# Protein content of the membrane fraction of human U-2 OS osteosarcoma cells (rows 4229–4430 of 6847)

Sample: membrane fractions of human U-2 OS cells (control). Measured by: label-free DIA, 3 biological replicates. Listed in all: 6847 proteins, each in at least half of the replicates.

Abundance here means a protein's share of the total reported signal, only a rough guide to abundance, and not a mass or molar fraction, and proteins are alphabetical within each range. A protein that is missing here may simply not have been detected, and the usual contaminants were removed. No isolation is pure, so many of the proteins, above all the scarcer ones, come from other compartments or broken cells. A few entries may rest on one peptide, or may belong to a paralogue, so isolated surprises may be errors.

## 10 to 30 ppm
gene	protein	known_location
AAK1	AP2-associated protein kinase 1	cell membrane and membrane
AAR2	Protein AAR2 homolog	
ACTR10	Actin-related protein 10	cytoplasm and cytoskeleton
ADAM15	Disintegrin and metalloproteinase domain-containing protein 15	endomembrane system and cell junction
AMPH	Amphiphysin	cytoplasmic vesicle and secretory vesicle
ANAPC1	Anaphase-promoting complex subunit 1	
ANAPC4	Anaphase-promoting complex subunit 4	nucleus
ANAPC7	Anaphase-promoting complex subunit 7	cytoplasm and cytoskeleton
ANKRD17	Ankyrin repeat domain-containing protein 17	cytoplasm and nucleus
AP5B1	AP-5 complex subunit beta-1	
ARFRP1	ADP-ribosylation factor-related protein 1	Golgi
ASB4	Ankyrin repeat and SOCS box protein 4	cytoplasm
AURKAIP1	Small ribosomal subunit protein mS38	mitochondrion and nucleus
AURKB	Aurora kinase B	nucleus and chromosome
BABAM1	BRISC and BRCA1-A complex member 1	cytoplasm and nucleus
BAG4	BAG family molecular chaperone regulator 4	cytoplasm
BBC3	Bcl-2-binding component 3, isoforms 3/4	
BCL2	Apoptosis regulator Bcl-2	mitochondrion and nucleus
BCL7A	B-cell CLL/lymphoma 7 protein family member A	
BMP1	Bone morphogenetic protein 1	Golgi and secreted
BMP2K	BMP-2-inducible protein kinase	nucleus
BORCS5	BLOC-1-related complex subunit 5	lysosome
BRMS1	Breast cancer metastasis-suppressor 1	nucleus and cytoplasm
C19orf12	Protein C19orf12	mitochondrion and endoplasmic reticulum
C1GALT1C1	C1GALT1-specific chaperone 1	membrane
C8orf76	Uncharacterized protein C8orf76	
CD274	Programmed cell death 1 ligand 1	cell membrane and early endosome membrane
CDC37	Hsp90 co-chaperone Cdc37	cytoplasm
CDH4	Cadherin-4	cell membrane
CDK12	Cyclin-dependent kinase 12	nucleus
CFDP1	Craniofacial development protein 1	chromosome and centromere
CHCHD4	Mitochondrial intermembrane space import and assembly protein 40	mitochondrion
CHD1L	Chromodomain-helicase-DNA-binding protein 1-like	nucleus and chromosome
CIC	Protein capicua homolog	nucleus
COX14	Cytochrome c oxidase assembly protein COX14	mitochondrion
CPE	Carboxypeptidase E	cytoplasmic vesicle and secretory vesicle
CROT	Peroxisomal carnitine O-octanoyltransferase	peroxisome
CSTF2T	Cleavage stimulation factor subunit 2 tau variant	nucleus
CYP4Z1	Cytochrome P450 4Z1	endoplasmic reticulum and microsome membrane
DAAM1	Disheveled-associated activator of morphogenesis 1	cytoplasm and cytoskeleton
DCBLD1	Discoidin, CUB and LCCL domain-containing protein 1	membrane
DCHS2	Protocadherin-23	membrane
DCP1B	mRNA-decapping enzyme 1B	cytoplasm and nucleus
DCUN1D5	DCN1-like protein 5	nucleus and cytoplasm
DERA	Deoxyribose-phosphate aldolase	cytoplasm and cytoplasmic granule
DGKE	Diacylglycerol kinase epsilon	membrane and cytoplasm
DHODH	Dihydroorotate dehydrogenase (quinone), mitochondrial	mitochondrion
DMAC2	Distal membrane-arm assembly complex protein 2	mitochondrion
DNAJC19	Mitochondrial import inner membrane translocase subunit TIM14	mitochondrion
DNAJC2	DnaJ homolog subfamily C member 2	nucleus and cytoplasm
DSN1	Kinetochore-associated protein DSN1 homolog	nucleus and chromosome
EIF1AX	Eukaryotic translation initiation factor 1A, X-chromosomal	cytoplasm
ELAVL2	ELAV-like protein 2	
ELOA	Elongin-A	nucleus
ENSA	Alpha-endosulfine	cytoplasm
ENTPD5	Nucleoside diphosphate phosphatase ENTPD5	endoplasmic reticulum and secreted
EP400	E1A-binding protein p400	nucleus
EPB41L1	Band 4.1-like protein 1	cytoplasm and cytoskeleton
EPS8L2	Epidermal growth factor receptor kinase substrate 8-like protein 2	cytoplasm and cell projection
ERBB2	Receptor tyrosine-protein kinase erbB-2	cell membrane and cell projection
EZH2	Histone-lysine N-methyltransferase EZH2	nucleus
FANCA	Fanconi anemia group A protein	nucleus and cytoplasm
FANCG	Fanconi anemia group G protein	nucleus and cytoplasm
FHL1	Four and a half LIM domains protein 1	cytoplasm and nucleus
FNDC3B	Fibronectin type III domain-containing protein 3B	membrane
FTO	Alpha-ketoglutarate-dependent dioxygenase FTO	nucleus and cytoplasm
FXR2	RNA-binding protein FXR2	cytoplasm and cytoplasmic ribonucleoprotein granule
GOLM1	Golgi membrane protein 1	Golgi
GOLM2	Protein GOLM2	membrane
GSDMD	Gasdermin-D	cytoplasm and cytosol
GSTM3	Glutathione S-transferase Mu 3	cytoplasm
HDDC2	5'-deoxynucleotidase HDDC2	
HINT3	Adenosine 5'-monophosphoramidase HINT3	cytoplasm and nucleus
HMBS	Porphobilinogen deaminase	cytoplasm and cytosol
HPS5	BLOC-2 complex member HPS5	cytoplasm and cytosol
IGBP1	Immunoglobulin-binding protein 1	cytoplasm
IL7R	Interleukin-7 receptor subunit alpha	cell membrane and secreted
INIP	SOSS complex subunit C	nucleus
INPP4B	Inositol polyphosphate 4-phosphatase type II	
ITM2C	Integral membrane protein 2C	lysosome and cell membrane
ITPA	Inosine triphosphate pyrophosphatase	cytoplasm
ITPR2	Inositol 1,4,5-trisphosphate-gated calcium channel ITPR2	endoplasmic reticulum and cytoplasmic vesicle
ITSN1	Intersectin-1	endomembrane system and synapse
KCNK12	Potassium channel subfamily K member 12	cell membrane and endoplasmic reticulum
KIAA1217	Sickle tail protein homolog	cytoplasm and cytoskeleton
KLC1	Kinesin light chain 1	cell projection and growth cone
LARP7	La-related protein 7	nucleus and nucleoplasm
LEO1	RNA polymerase-associated protein LEO1	nucleus
LSM12	Protein LSM12	cytoplasm
LYPLAL1	Lysophospholipase-like protein 1	cytoplasm and cytosol
LZIC	Protein LZIC	
MAGEA11	Melanoma-associated antigen 11	nucleus and cytoplasm
MAN1A1	Mannosyl-oligosaccharide 1,2-alpha-mannosidase IA	Golgi
MAP3K20	Mitogen-activated protein kinase kinase kinase 20	cytoplasm and nucleus
MAP3K4	Mitogen-activated protein kinase kinase kinase 4	cytoplasm and perinuclear region
MED12	Mediator of RNA polymerase II transcription subunit 12	nucleus
MED8	Mediator of RNA polymerase II transcription subunit 8	nucleus
MEF2D	Myocyte-specific enhancer factor 2D	nucleus
METTL5	rRNA N(6)-adenosine-methyltransferase METTL5	nucleus and presynapse
MICOS13	MICOS complex subunit MIC13	mitochondrion
MPHOSPH8	M-phase phosphoprotein 8	nucleus and chromosome
MPP1	55 kDa erythrocyte membrane protein	cell membrane and cell projection
MSH3	DNA mismatch repair protein Msh3	
MTMR11	Myotubularin-related protein 11	
MTPN	Myotrophin	cytoplasm and nucleus
NAGK	N-acetyl-D-glucosamine kinase	
NDC1	Nucleoporin NDC1	nucleus and nuclear pore complex
NEPRO	Nucleolus and neural progenitor protein	nucleus and nucleolus
NF1	Neurofibromin	nucleus and nucleolus
NOG	Noggin	secreted
NPM3	Nucleoplasmin-3	nucleus and nucleolus
NRBP1	Nuclear receptor-binding protein	cytoplasm and cell cortex
NSMCE4A	Non-structural maintenance of chromosomes element 4 homolog A	nucleus and chromosome
NUDT17	m7GpppN-mRNA hydrolase NUDT17	
NUF2	Kinetochore protein Nuf2	nucleus and chromosome
PAFAH2	Platelet-activating factor acetylhydrolase 2, cytoplasmic	cytoplasm and membrane
PAQR5	Membrane progestin receptor gamma	cell membrane
PBDC1	Protein PBDC1	
PCNP	PEST proteolytic signal-containing nuclear protein	nucleus
PDE4D	3',5'-cyclic-AMP phosphodiesterase 4D	apical cell membrane and cytoplasm
PDLIM3	PDZ and LIM domain protein 3	cytoplasm and myofibril
PDZD11	PDZ domain-containing protein 11	secreted and cytoplasm
PEPD	Xaa-Pro dipeptidase	
PEX26	Peroxisome assembly protein 26	peroxisome
PHLDA3	Pleckstrin homology-like domain family A member 3	cytoplasm and membrane
PIK3R4	Phosphoinositide 3-kinase regulatory subunit 4	late endosome and cytoplasmic vesicle
PLA2G4F	Cytosolic phospholipase A2 zeta	cytoplasm and cytosol
PLEK2	Pleckstrin-2	cell projection and lamellipodium membrane
PML	Protein PML	nucleus and nucleoplasm
PPFIA1	Liprin-alpha-1	cytoplasm and cell cortex
PPP2R5D	Serine/threonine-protein phosphatase 2A 56 kDa regulatory subunit delta isoform	cytoplasm and nucleus
PPP4R2	Serine/threonine-protein phosphatase 4 regulatory subunit 2	cytoplasm and cytoskeleton
PRIM1	DNA primase small subunit	
PRKD3	Serine/threonine-protein kinase D3	cytoplasm and membrane
PSAT1	Phosphoserine aminotransferase	
PSMD9	26S proteasome non-ATPase regulatory subunit 9	
PSMF1	Proteasome inhibitor PI31 subunit	cytoplasm and endoplasmic reticulum
RABAC1	Prenylated Rab acceptor protein 1	cell membrane and cytoplasm
RABIF	Guanine nucleotide exchange factor MSS4	
RAMAC	RNA guanine-N7 methyltransferase activating subunit	nucleus
RB1	Retinoblastoma-associated protein	nucleus and cytoplasm
RBBP6	E3 ubiquitin-protein ligase RBBP6	nucleus and nucleolus
RNF121	E3 ubiquitin ligase RNF121	endoplasmic reticulum
RNF139	E3 ubiquitin-protein ligase RNF139	endoplasmic reticulum
RNF185	E3 ubiquitin-protein ligase RNF185	mitochondrion and endoplasmic reticulum
RNPEP	Aminopeptidase B	secreted
RPA2	Replication protein A 32 kDa subunit	nucleus and pml body
RRP7A	Ribosomal RNA-processing protein 7 homolog A	nucleus and nucleolus
RTN4R	Reticulon-4 receptor	cell membrane and membrane raft
SAMD1	Sterile alpha motif domain-containing protein 1	nucleus and chromosome
SDK2	Protein sidekick-2	cell membrane and synapse
SEC11B	Putative signal peptidase complex catalytic subunit SEC11B	membrane
SEC61A2	Protein transport protein Sec61 subunit alpha isoform 2	endoplasmic reticulum
SEZ6L2	Seizure 6-like protein 2	cell membrane and endoplasmic reticulum
SH3BGRL2	SH3 domain-binding glutamic acid-rich-like protein 2	nucleus
SKA3	Spindle and kinetochore-associated protein 3	cytoplasm and cytoskeleton
SLC37A4	Glucose-6-phosphate exchanger SLC37A4	endoplasmic reticulum
SMPD2	Sphingomyelin phosphodiesterase 2	cell membrane
SMURF1	E3 ubiquitin-protein ligase SMURF1	cytoplasm and cell membrane
SNIP1	Smad nuclear-interacting protein 1	nucleus
SNX11	Sorting nexin-11	cell membrane and endosome
SPOUT1	28S rRNA (uridine-N(3))-methyltransferase	cytoplasm and cytoskeleton
SPTBN2	Spectrin beta chain, non-erythrocytic 2	cytoplasm and cytoskeleton
SS18	Protein SSXT	nucleus
STAU2	Double-stranded RNA-binding protein Staufen homolog 2	cytoplasm and nucleus
STK11	Serine/threonine-protein kinase STK11	nucleus and cytoplasm
STRN4	Striatin-4	cytoplasm
STX17	Syntaxin-17	endoplasmic reticulum and smooth endoplasmic reticulum membrane
SWAP70	Switch-associated protein 70	cytoplasm and cell membrane
TACC1	Transforming acidic coiled-coil-containing protein 1	cytoplasm and nucleus
TANC1	Protein TANC1	postsynaptic density
TBC1D15	TBC1 domain family member 15	cytoplasm
TBC1D5	TBC1 domain family member 5	endosome membrane and cytoplasmic vesicle
TBCB	Tubulin-folding cofactor B	cytoplasm and cytoskeleton
TFPI	Tissue factor pathway inhibitor	secreted and microsome membrane
TLK1	Serine/threonine-protein kinase tousled-like 1	nucleus
TLN2	Talin-2	cytoplasm and cell junction
TMEM106C	Transmembrane protein 106C	endoplasmic reticulum and membrane
TMEM248	Transmembrane protein 248	membrane
TMEM45A	Transmembrane protein 45A	membrane
TMEM63A	Mechanosensitive cation channel TMEM63A	lysosome and early endosome membrane
TNFAIP8	Tumor necrosis factor alpha-induced protein 8	cytoplasm
TNRC6B	Trinucleotide repeat-containing gene 6B protein	cytoplasm and p-body
TRIM26	Tripartite motif-containing protein 26	cytoplasm and nucleus
TRIP6	Thyroid receptor-interacting protein 6	cytoplasm and cytoskeleton
TTC21A	Tetratricopeptide repeat protein 21A	
TTC39C	Tetratricopeptide repeat protein 39C	
TUBA8	Tubulin alpha-8 chain	cytoplasm and cytoskeleton
TXLNG	Gamma-taxilin	nucleus and cytoplasm
TXNDC17	Thioredoxin domain-containing protein 17	cytoplasm
TYSND1	Peroxisomal leader peptide-processing protease	peroxisome
UBAP2	Ubiquitin-associated protein 2	nucleus and chromosome
UQCC5	Ubiquinol-cytochrome c reductase complex assembly factor 5	mitochondrion
USP16	Ubiquitin carboxyl-terminal hydrolase 16	nucleus and cytoplasm
VAMP3	Vesicle-associated membrane protein 3	early endosome membrane and recycling endosome membrane
VPS51	Vacuolar protein sorting-associated protein 51 homolog	Golgi and recycling endosome
XPNPEP3	Xaa-Pro aminopeptidase 3	mitochondrion and cytoplasm
YIPF1	Protein YIPF1	Golgi and late endosome membrane
YIPF5	Protein YIPF5	endoplasmic reticulum and Golgi
YIPF6	Protein YIPF6	Golgi
YJU2	Splicing factor YJU2	nucleus
ZDHHC6	Palmitoyltransferase ZDHHC6	endoplasmic reticulum